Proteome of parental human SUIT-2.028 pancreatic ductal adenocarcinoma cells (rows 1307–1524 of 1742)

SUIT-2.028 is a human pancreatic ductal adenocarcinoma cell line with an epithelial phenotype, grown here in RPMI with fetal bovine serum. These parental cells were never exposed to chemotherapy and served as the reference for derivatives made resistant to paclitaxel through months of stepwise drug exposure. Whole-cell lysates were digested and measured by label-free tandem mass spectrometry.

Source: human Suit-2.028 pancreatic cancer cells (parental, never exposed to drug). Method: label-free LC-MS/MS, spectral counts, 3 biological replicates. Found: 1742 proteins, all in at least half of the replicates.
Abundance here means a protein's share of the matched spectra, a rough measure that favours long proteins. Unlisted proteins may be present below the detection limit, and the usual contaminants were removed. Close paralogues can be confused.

| gene name | accession | amount (%) | detected in |
| --- | --- | --- | --- |
| CNN2 | Q99439 | 0.014 | 3/3 |
| EIF4A2 | Q14240 | 0.014 | 3/3 |
| PDCD6 | O75340 | 0.014 | 3/3 |
| RSU1 | Q15404 | 0.014 | 3/3 |
| RBMS2 | Q15434 | 0.014 | 3/3 |
| NDRG2 | Q9UN36 | 0.014 | 3/3 |
| EIF3K | Q9UBQ5 | 0.014 | 3/3 |
| TXNDC17 | Q9BRA2 | 0.014 | 3/3 |
| SLC29A1 | Q99808 | 0.014 | 3/3 |
| GPRC5A | Q8NFJ5 | 0.014 | 3/3 |
| PAFAH1B3 | Q15102 | 0.014 | 3/3 |
| HNRNPUL1 | Q9BUJ2 | 0.014 | 3/3 |
| WASHC2A/WASHC2C | Q641Q2 | 0.014 | 3/3 |
| ERH | P84090 | 0.014 | 3/3 |
| COX4I1 | P13073 | 0.014 | 3/3 |
| HDAC2 | Q92769 | 0.014 | 3/3 |
| GNAI3 | P08754 | 0.014 | 3/3 |
| ATP6V1B2 | P21281 | 0.014 | 3/3 |
| VBP1 | P61758 | 0.014 | 3/3 |
| PRRC2C | Q9Y520 | 0.014 | 3/3 |
| PCCB | P05166 | 0.014 | 3/3 |
| RPS9 | P46781 | 0.014 | 3/3 |
| NOC3L | Q8WTT2 | 0.014 | 3/3 |
| BOLA2 | Q9H3K6 | 0.014 | 3/3 |
| PBDC1 | Q9BVG4 | 0.014 | 3/3 |
| SNU13 | P55769 | 0.014 | 3/3 |
| RBMX | P38159 | 0.014 | 3/3 |
| YTHDF2 | Q9Y5A9 | 0.014 | 3/3 |
| ADNP | Q9H2P0 | 0.014 | 2/3 |
| COPG2 | Q9UBF2 | 0.014 | 2/3 |
| MRPS31 | Q92665 | 0.014 | 2/3 |
| CCNB1 | P14635 | 0.014 | 2/3 |
| GALNT2 | Q10471 | 0.014 | 2/3 |
| PDE12 | Q6L8Q7 | 0.014 | 2/3 |
| HM13 | Q8TCT9 | 0.014 | 2/3 |
| DSTN | P60981 | 0.014 | 2/3 |
| LASP1 | Q14847 | 0.014 | 2/3 |
| ESYT2 | A0FGR8 | 0.014 | 2/3 |
| PGAM5 | Q96HS1 | 0.014 | 3/3 |
| CD2AP | Q9Y5K6 | 0.014 | 3/3 |
| UQCRB | P14927 | 0.014 | 3/3 |
| EXOSC2 | Q13868 | 0.014 | 3/3 |
| MYADM | Q96S97 | 0.014 | 3/3 |
| IDE | P14735 | 0.014 | 3/3 |
| PURB | Q96QR8 | 0.014 | 3/3 |
| M6PR | P20645 | 0.014 | 3/3 |
| NAA50 | Q9GZZ1 | 0.014 | 3/3 |
| GRSF1 | Q12849 | 0.014 | 3/3 |
| HACD3 | Q9P035 | 0.014 | 3/3 |
| DTD1 | Q8TEA8 | 0.014 | 3/3 |
| SPATS2 | Q86XZ4 | 0.014 | 3/3 |
| SEC24A | O95486 | 0.014 | 3/3 |
| RANBP1 | P43487 | 0.014 | 3/3 |
| TMED4 | Q7Z7H5 | 0.014 | 3/3 |
| GNAS | P63092 | 0.014 | 3/3 |
| SLC16A1 | P53985 | 0.014 | 2/3 |
| RACGAP1 | Q9H0H5 | 0.014 | 2/3 |
| BLTP3A | Q6BDS2 | 0.014 | 2/3 |
| PSPH | P78330 | 0.014 | 2/3 |
| SPCS2 | Q15005 | 0.014 | 2/3 |
| YTHDF1 | Q9BYJ9 | 0.014 | 2/3 |
| DAP3 | P51398 | 0.014 | 2/3 |
| UBE2V2 | Q15819 | 0.014 | 2/3 |
| CUL4B | Q13620 | 0.013 | 2/3 |
| UQCRFS1 | P47985 | 0.013 | 2/3 |
| SSR1 | P43307 | 0.013 | 2/3 |
| SAR1A | Q9NR31 | 0.013 | 2/3 |
| SKP1 | P63208 | 0.013 | 2/3 |
| ADAM10 | O14672 | 0.013 | 2/3 |
| RNF20 | Q5VTR2 | 0.013 | 2/3 |
| ZC3HC1 | Q86WB0 | 0.013 | 2/3 |
| USP7 | Q93009 | 0.013 | 2/3 |
| FAM98A | Q8NCA5 | 0.013 | 2/3 |
| U2SURP | O15042 | 0.013 | 2/3 |
| MRPS34 | P82930 | 0.013 | 2/3 |
| TPX2 | Q9ULW0 | 0.013 | 2/3 |
| CFDP1 | Q9UEE9 | 0.013 | 2/3 |
| TMED1 | Q13445 | 0.013 | 2/3 |
| TMX1 | Q9H3N1 | 0.013 | 2/3 |
| CTSC | P53634 | 0.013 | 2/3 |
| GET3 | O43681 | 0.013 | 2/3 |
| ST13 | P50502 | 0.013 | 2/3 |
| PRKRA | O75569 | 0.013 | 2/3 |
| TUBB3 | Q13509 | 0.013 | 2/3 |
| IPO9 | Q96P70 | 0.013 | 2/3 |
| NUP153 | P49790 | 0.013 | 2/3 |
| USP39 | Q53GS9 | 0.013 | 3/3 |
| GPS1 | Q13098 | 0.013 | 3/3 |
| MRPS22 | P82650 | 0.013 | 3/3 |
| SEC13 | P55735 | 0.013 | 3/3 |
| YES1 | P07947 | 0.013 | 3/3 |
| ATP5MG | O75964 | 0.013 | 3/3 |
| EMC3 | Q9P0I2 | 0.013 | 3/3 |
| SRI | P30626 | 0.013 | 3/3 |
| SEPTIN6 | Q14141 | 0.013 | 3/3 |
| LIMA1 | Q9UHB6 | 0.013 | 3/3 |
| OGFR | Q9NZT2 | 0.013 | 3/3 |
| AP2M1 | Q96CW1 | 0.013 | 3/3 |
| CNP | P09543 | 0.013 | 3/3 |
| NDUFS6 | O75380 | 0.013 | 3/3 |
| PEPD | P12955 | 0.013 | 3/3 |
| ERLIN1 | O75477 | 0.013 | 3/3 |
| SDHB | P21912 | 0.013 | 3/3 |
| SHPK | Q9UHJ6 | 0.013 | 3/3 |
| KIF11 | P52732 | 0.013 | 3/3 |
| PPP2R5D | Q14738 | 0.013 | 3/3 |
| WDR5 | P61964 | 0.013 | 3/3 |
| BYSL | Q13895 | 0.013 | 3/3 |
| SRSF5 | Q13243 | 0.013 | 3/3 |
| ITPA | Q9BY32 | 0.013 | 3/3 |
| SNRPC | P09234 | 0.013 | 3/3 |
| PHF3 | Q92576 | 0.013 | 3/3 |
| NDUFS2 | O75306 | 0.013 | 3/3 |
| EMC2 | Q15006 | 0.013 | 3/3 |
| PCYT1A | P49585 | 0.013 | 3/3 |
| GOLPH3 | Q9H4A6 | 0.013 | 3/3 |
| NUP54 | Q7Z3B4 | 0.013 | 3/3 |
| COPS8 | Q99627 | 0.013 | 3/3 |
| TKFC | Q3LXA3 | 0.013 | 3/3 |
| TSG101 | Q99816 | 0.013 | 3/3 |
| NTMT1 | Q9BV86 | 0.013 | 3/3 |
| RPL27 | P61353 | 0.013 | 3/3 |
| MIX23 | Q4VC31 | 0.013 | 3/3 |
| SH3GL1 | Q99961 | 0.012 | 2/3 |
| ABCC3 | O15438 | 0.012 | 2/3 |
| UPP1 | Q16831 | 0.012 | 2/3 |
| NLE1 | Q9NVX2 | 0.012 | 2/3 |
| ANAPC7 | Q9UJX3 | 0.012 | 2/3 |
| BID | P55957 | 0.012 | 2/3 |
| GGCT | O75223 | 0.012 | 2/3 |
| DENR | O43583 | 0.012 | 2/3 |
| HEXIM1 | O94992 | 0.012 | 3/3 |
| TOMM22 | Q9NS69 | 0.012 | 3/3 |
| DCTN4 | Q9UJW0 | 0.012 | 3/3 |
| GCSH | P23434 | 0.012 | 3/3 |
| RPRD1B | Q9NQG5 | 0.012 | 3/3 |
| NAA10 | P41227 | 0.012 | 3/3 |
| TMX2 | Q9Y320 | 0.012 | 3/3 |
| UBAP2 | Q5T6F2 | 0.012 | 3/3 |
| PSMD9 | O00233 | 0.012 | 3/3 |
| RRP1 | P56182 | 0.012 | 3/3 |
| MRPL37 | Q9BZE1 | 0.012 | 3/3 |
| ARF5 | P84085 | 0.012 | 2/3 |
| LGALS3 | P17931 | 0.012 | 2/3 |
| DNAJB11 | Q9UBS4 | 0.011 | 2/3 |
| PKP3 | Q9Y446 | 0.011 | 2/3 |
| CYFIP1 | Q7L576 | 0.011 | 2/3 |
| MT-ND5 | P03915 | 0.011 | 2/3 |
| DHX30 | Q7L2E3 | 0.011 | 2/3 |
| CLINT1 | Q14677 | 0.011 | 2/3 |
| HEXB | P07686 | 0.011 | 2/3 |
| UTP20 | O75691 | 0.011 | 2/3 |
| NADK2 | Q4G0N4 | 0.011 | 2/3 |
| PSMD5 | Q16401 | 0.011 | 2/3 |
| CSNK2A1/CSNK2A3 | P68400 | 0.011 | 2/3 |
| ZW10 | O43264 | 0.011 | 2/3 |
| LMAN2 | Q12907 | 0.011 | 2/3 |
| NAGK | Q9UJ70 | 0.011 | 2/3 |
| MRPL12 | P52815 | 0.011 | 2/3 |
| COPS5 | Q92905 | 0.011 | 2/3 |
| STK39 | Q9UEW8 | 0.011 | 2/3 |
| GOLGA2 | Q08379 | 0.011 | 2/3 |
| CPD | O75976 | 0.011 | 2/3 |
| CASP3 | P42574 | 0.011 | 2/3 |
| IDH2 | P48735 | 0.011 | 2/3 |
| ZNF207 | O43670 | 0.011 | 2/3 |
| HPCAL1 | P37235 | 0.011 | 2/3 |
| AKAP1 | Q92667 | 0.011 | 2/3 |
| DDX27 | Q96GQ7 | 0.011 | 2/3 |
| LRRC40 | Q9H9A6 | 0.011 | 2/3 |
| CHCHD3 | Q9NX63 | 0.011 | 2/3 |
| S100A11 | P31949 | 0.011 | 2/3 |
| FKBP15 | Q5T1M5 | 0.011 | 2/3 |
| MRPL2 | Q5T653 | 0.011 | 2/3 |
| FLOT2 | Q14254 | 0.011 | 2/3 |
| DNPH1 | O43598 | 0.011 | 2/3 |
| COPZ1 | P61923 | 0.011 | 2/3 |
| AKR1B1 | P15121 | 0.011 | 2/3 |
| ACADM | P11310 | 0.011 | 2/3 |
| S100A9 | P06702 | 0.011 | 2/3 |
| NOL10 | Q9BSC4 | 0.011 | 2/3 |
| DCTPP1 | Q9H773 | 0.011 | 2/3 |
| DHRS7 | Q9Y394 | 0.011 | 2/3 |
| TRIR | Q9BQ61 | 0.011 | 3/3 |
| GALNT7 | Q86SF2 | 0.011 | 3/3 |
| HSD17B11 | Q8NBQ5 | 0.011 | 3/3 |
| RDH11 | Q8TC12 | 0.011 | 3/3 |
| MOB1B/MOB1A | Q7L9L4 | 0.011 | 3/3 |
| ARPC3 | O15145 | 0.011 | 3/3 |
| TMEM205 | Q6UW68 | 0.011 | 3/3 |
| ARL6IP4 | Q66PJ3 | 0.011 | 3/3 |
| TRAM1 | Q15629 | 0.011 | 3/3 |
| IARS2 | Q9NSE4 | 0.011 | 3/3 |
| MAK16 | Q9BXY0 | 0.011 | 3/3 |
| DHX36 | Q9H2U1 | 0.011 | 3/3 |
| PPFIA1 | Q13136 | 0.011 | 3/3 |
| PLCB3 | Q01970 | 0.011 | 3/3 |
| MRPS21 | P82921 | 0.011 | 3/3 |
| MFAP1 | P55081 | 0.011 | 3/3 |
| CNOT2 | Q9NZN8 | 0.011 | 3/3 |
| MRPS17 | Q9Y2R5 | 0.011 | 3/3 |
| SAFB2 | Q14151 | 0.011 | 3/3 |
| EXOC4 | Q96A65 | 0.011 | 3/3 |
| TIMM23/TIMM23B | O14925 | 0.011 | 3/3 |
| STT3A | P46977 | 0.011 | 3/3 |
| APRT | P07741 | 0.011 | 3/3 |
| RBM12 | Q9NTZ6 | 0.011 | 3/3 |
| TM9SF2 | Q99805 | 0.011 | 3/3 |
| POGLUT3 | Q7Z4H8 | 0.011 | 3/3 |
| RAE1 | P78406 | 0.011 | 3/3 |
| MRE11 | P49959 | 0.011 | 3/3 |
| IGF2R | P11717 | 0.011 | 3/3 |
| DDAH1 | O94760 | 0.011 | 3/3 |
| UBFD1 | O14562 | 0.011 | 3/3 |
| GSPT2 | Q8IYD1 | 0.011 | 3/3 |
| NDUFAF2 | Q8N183 | 0.011 | 3/3 |
| ANKHD1 | Q8IWZ3 | 0.011 | 2/3 |
| MAP7D1 | Q3KQU3 | 0.011 | 2/3 |